LPE 18:0 (entries 1 to 194 of 389)

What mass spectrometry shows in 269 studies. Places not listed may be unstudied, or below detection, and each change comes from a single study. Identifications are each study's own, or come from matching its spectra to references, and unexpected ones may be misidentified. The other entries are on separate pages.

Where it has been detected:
• blood plasma (Homo sapiens) [44 studies]
• liver (Mus musculus) [18 studies]
• blood plasma (Mus musculus) [16 studies]
• blood serum (Homo sapiens) [15 studies]
• blood serum (Mus musculus) [12 studies]
• heart (Mus musculus) [6 studies]
• blood plasma (Rattus norvegicus) [6 studies]
• feces (Homo sapiens) [5 studies]
• cecal contents (Mus musculus) [5 studies]
• blood (Homo sapiens) [4 studies]
• brain (Mus musculus) [4 studies]
• retina (Mus musculus) [4 studies]
• lung (Mus musculus) [4 studies]
• cerebral cortex (Mus musculus) [4 studies]
• subcutaneous adipose tissue (Homo sapiens) [3 studies]
• liver (Homo sapiens) [3 studies]
• feces (Mus musculus) [3 studies]
• kidney (Mus musculus) [3 studies]
• skeletal muscle (Mus musculus) [3 studies]
• sciatic nerve (Mus musculus) [3 studies]
• feces (microbial community with Homo sapiens) [3 studies]
• blood serum (Canis lupus familiaris) [2 studies]
• head (Drosophila melanogaster) [2 studies]
• breast cancer cell lines (Homo sapiens) [2 studies]
• kidney cancer cell lines (Homo sapiens) [2 studies]
• liver cancer cell lines (Homo sapiens) [2 studies]
• prostate cancer cell lines (Homo sapiens) [2 studies]
• stomach cancer cell lines (Homo sapiens) [2 studies]
• thyroid cancer cells (Homo sapiens) [2 studies]
• urinary tract cancer cells (Homo sapiens) [2 studies]
• HEK293 cells (Homo sapiens) [2 studies]
• visceral adipose tissue (Homo sapiens) [2 studies]
• white adipose tissue (Homo sapiens) [2 studies]
• Huh-7 Lok cells (Homo sapiens) [2 studies]
• breast milk (Homo sapiens) [2 studies]
• umbilical cord blood plasma (Homo sapiens) [2 studies]
• A549 cells (Homo sapiens) [2 studies]
• left ventricle (Homo sapiens) [2 studies]
• MIA PaCa-2 cells (Homo sapiens) [2 studies]
• iPSC-derived microglia (Homo sapiens) [2 studies]
• Hep3B cells (Homo sapiens) [2 studies]
• ear skin (Mus musculus) [2 studies]
• white adipose tissue (Mus musculus) [2 studies]
• cecum (Mus musculus) [2 studies]
• basal ganglia (Mus musculus) [2 studies]
• cerebellum (Mus musculus) [2 studies]
• hippocampus (Mus musculus) [2 studies]
• hypothalamus (Mus musculus) [2 studies]
• medulla (Mus musculus) [2 studies]
• midbrain (Mus musculus) [2 studies]
• olfactory bulb (Mus musculus) [2 studies]
• pons (Mus musculus) [2 studies]
• thalamus (Mus musculus) [2 studies]
• CD8+ T cells (Mus musculus) [2 studies]
• cerebrum (Mus musculus) [2 studies]
• right ventricle (Ovis aries) [2 studies]
• colon (Rattus norvegicus) [2 studies]
• right ventricle (Rattus norvegicus) [2 studies]
• cultured cells (Trypanosoma brucei brucei) [2 studies]
• eggs (Aedes albopictus) [1 study]
• bulb (Allium sativum) [1 study]
• skeletal muscle (Bos taurus) [1 study]
• blood plasma (Canis lupus familiaris) [1 study]
• MDCK cells (Canis lupus familiaris) [1 study]
• 1771 cells (Canis lupus familiaris) [1 study]
• 17CM98 cells (Canis lupus familiaris) [1 study]
• Abram cells (Canis lupus familiaris) [1 study]
• Angus cells (Canis lupus familiaris) [1 study]
• Bliley cells (Canis lupus familiaris) [1 study]
• C2 cells (Canis lupus familiaris) [1 study]
• CML10C2 cells (Canis lupus familiaris) [1 study]
• CML6M cells (Canis lupus familiaris) [1 study]
• CMT12 cells (Canis lupus familiaris) [1 study]
• CMT27 cells (Canis lupus familiaris) [1 study]
• CTAC cells (Canis lupus familiaris) [1 study]
• Cindy-HSA cells (Canis lupus familiaris) [1 study]
• D17 cells (Canis lupus familiaris) [1 study]
• DH82 cells (Canis lupus familiaris) [1 study]
• Den-HSA cells (Canis lupus familiaris) [1 study]
• Gracie cells (Canis lupus familiaris) [1 study]
• HMPOS cells (Canis lupus familiaris) [1 study]
• Jones cells (Canis lupus familiaris) [1 study]
• Kinsey cells (Canis lupus familiaris) [1 study]
• McKinley cells (Canis lupus familiaris) [1 study]
• Moresco cells (Canis lupus familiaris) [1 study]
• Nike cells (Canis lupus familiaris) [1 study]
• OS24 cells (Canis lupus familiaris) [1 study]
• OSA8 cells (Canis lupus familiaris) [1 study]
• PARKS cells (Canis lupus familiaris) [1 study]
• SB cells (Canis lupus familiaris) [1 study]
• STSA-1 cells (Canis lupus familiaris) [1 study]
• Tyler1 cells (Canis lupus familiaris) [1 study]
• Tyler2 cells (Canis lupus familiaris) [1 study]
• Yamane cells (Canis lupus familiaris) [1 study]
• mother bulb (Corydalis yanhusuo) [1 study]
• son bulb (Corydalis yanhusuo) [1 study]
• skeletal muscle (Danio rerio) [1 study]
• larva (Danio rerio) [1 study]
• fruit (Eriobotrya japonica) [1 study]
• whole body (Haemonchus contortus) [1 study]
• autonomic ganglia cancer cell lines (Homo sapiens) [1 study]
• biliary tract cancer cell lines (Homo sapiens) [1 study]
• bone cancer cell lines (Homo sapiens) [1 study]
• central nervous system cancer cell lines (Homo sapiens) [1 study]
• endometrium cancer cell lines (Homo sapiens) [1 study]
• haematopoietic and lymphoid cancer cell lines (Homo sapiens) [1 study]
• large intestine cancer cell lines (Homo sapiens) [1 study]
• lung cancer cell lines (Homo sapiens) [1 study]
• esophagus cancer cell lines (Homo sapiens) [1 study]
• ovary cancer cell lines (Homo sapiens) [1 study]
• pancreas cancer cell lines (Homo sapiens) [1 study]
• pleura cancer cell lines (Homo sapiens) [1 study]
• salivary gland cancer cell lines (Homo sapiens) [1 study]
• skin cancer cell lines (Homo sapiens) [1 study]
• soft tissue cancer cell lines (Homo sapiens) [1 study]
• upper aerodigestive tract cancer cell lines (Homo sapiens) [1 study]
• scalp (Homo sapiens) [1 study]
• HL-60 cells (Homo sapiens) [1 study]
• dried blood spots (Homo sapiens) [1 study]
• Huh7 cells (Homo sapiens) [1 study]
• keratinocytes (Homo sapiens) [1 study]
• melanoma cells (Homo sapiens) [1 study]
• sputum (Homo sapiens) [1 study]
• pancreatic cyst fluid (Homo sapiens) [1 study]
• fibroblasts (Homo sapiens) [1 study]
• pluripotent stem cells (Homo sapiens) [1 study]
• induced neurons (Homo sapiens) [1 study]
• GSC 8-11 cells (Homo sapiens) [1 study]
• skeletal muscle (Homo sapiens) [1 study]
• muscle (Homo sapiens) [1 study]
• AML cell lines (Homo sapiens) [1 study]
• B-cell ALL cell lines (Homo sapiens) [1 study]
• B-cell lymphoma cell lines (Homo sapiens) [1 study]
• CML cell lines (Homo sapiens) [1 study]
• Ewing sarcoma cell lines (Homo sapiens) [1 study]
• T-cell ALL cell lines (Homo sapiens) [1 study]
• T-cell lymphoma cell lines (Homo sapiens) [1 study]
• bile duct cancer cell lines (Homo sapiens) [1 study]
• chondrosarcoma cell lines (Homo sapiens) [1 study]
• colorectal cancer cell lines (Homo sapiens) [1 study]
• endometrial cancer cell lines (Homo sapiens) [1 study]
• esophageal cancer cell lines (Homo sapiens) [1 study]
• glioma cells (Homo sapiens) [1 study]
• other leukemia cell lines (Homo sapiens) [1 study]
• NSCLC cell lines (Homo sapiens) [1 study]
• small cell lung cancer cells (Homo sapiens) [1 study]
• Burkitt lymphoma cell lines (Homo sapiens) [1 study]
• diffuse large B-cell lymphoma cell lines (Homo sapiens) [1 study]
• Hodgkin lymphoma cell lines (Homo sapiens) [1 study]
• medulloblastoma cell lines (Homo sapiens) [1 study]
• melanoma cell lines (Homo sapiens) [1 study]
• mesothelioma cell lines (Homo sapiens) [1 study]
• multiple myeloma cells (Homo sapiens) [1 study]
• neuroblastoma cell lines (Homo sapiens) [1 study]
• osteosarcoma cell lines (Homo sapiens) [1 study]
• ovarian cancer cell lines (Homo sapiens) [1 study]
• pancreatic cancer cell lines (Homo sapiens) [1 study]
• soft tissue sarcoma cells (Homo sapiens) [1 study]
• upper aerodigestive cancer cells (Homo sapiens) [1 study]
• K562 cells (Homo sapiens) [1 study]
• iPSC-derived cardiomyocytes (Homo sapiens) [1 study]
• tongue (Homo sapiens) [1 study]
• dedifferentiated liposarcoma cells (Homo sapiens) [1 study]
• jejunum lumen (Homo sapiens) [1 study]
• esophagus (Homo sapiens) [1 study]
• prostate (Homo sapiens) [1 study]
• 22Rv1 cells (Homo sapiens) [1 study]
• BE(1)N cells (Homo sapiens) [1 study]
• BE(2) cells (Homo sapiens) [1 study]
• CHLA-122 cells (Homo sapiens) [1 study]
• CHLA-136 cells (Homo sapiens) [1 study]
• CHLA-15 cells (Homo sapiens) [1 study]
• CHLA-20 cells (Homo sapiens) [1 study]
• COG-N-144 cells (Homo sapiens) [1 study]
• COG-N-145 cells (Homo sapiens) [1 study]
• hepatocytes (Homo sapiens) [1 study]
• cord blood plasma (Homo sapiens) [1 study]
• HOG cells (Homo sapiens) [1 study]
• bone (Homo sapiens) [1 study]
• brain organoids (Homo sapiens) [1 study]
• adipose stem cells (Homo sapiens) [1 study]
• intestinal lumen (Homo sapiens) [1 study]
• stool (Homo sapiens) [1 study]
• HEK293T cells (Homo sapiens) [1 study]
• thyroid (Homo sapiens) [1 study]
• fallopian tube epithelial cells (Homo sapiens) [1 study]
• ovarian cancer cells (Homo sapiens) [1 study]
• A375 cells (Homo sapiens) [1 study]
• A549 cells (Homo sapiens with Rickettsia parkeri) [1 study]
• hippocampus (Homo sapiens) [1 study]
• red blood cells (Homo sapiens) [1 study]
• aortic valve (Homo sapiens) [1 study]
• MCF-7 cells (Homo sapiens) [1 study]
• T-47D cells (Homo sapiens) [1 study]